# Polar colonic mucosa metabolites in colonized germ-free mice 45 minutes after acute restraint stress versus naive mice

Born germ-free and colonized at weaning via bedding from conventional mice, these adult male C57BL/6 mice were restrained for 15 minutes and culled 45 minutes after release. Colonic mucosal scrapings were compared with those of unstressed colonized mice by HILIC with negative-ion mass spectrometry.

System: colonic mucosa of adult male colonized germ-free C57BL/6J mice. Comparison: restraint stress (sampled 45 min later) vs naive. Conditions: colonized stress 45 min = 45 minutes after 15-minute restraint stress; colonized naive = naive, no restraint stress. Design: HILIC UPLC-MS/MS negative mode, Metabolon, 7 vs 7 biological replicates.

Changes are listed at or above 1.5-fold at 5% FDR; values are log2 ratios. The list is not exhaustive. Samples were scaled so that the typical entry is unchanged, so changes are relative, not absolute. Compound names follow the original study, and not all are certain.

Of 88 compounds compared, 1 was higher and none lower in “colonized stress 45 min” than in “colonized naive”.

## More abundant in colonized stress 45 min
3-Hydroxyisobutyric acid: +0.9.

3-Hydroxyisobutyrate, a catabolite of the branched-chain amino acid valine, was higher after stress.